== Chlorocebus sabaeus Apoptosis inducing factor mitochondria associated 2 (AIFM2) ==

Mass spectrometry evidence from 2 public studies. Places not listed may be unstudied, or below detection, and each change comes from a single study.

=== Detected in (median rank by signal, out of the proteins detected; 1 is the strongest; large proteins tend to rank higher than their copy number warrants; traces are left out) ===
- Vero E6 cells  no. 3300 of 6100 (1 study)
- Vero E6 cells (Chlorocebus sabaeus with Severe acute respiratory syndrome coronavirus 2)  no. 3400 of 6100 (1 study)
- COS-7 cells  no. 5300 of 7900 (1 study)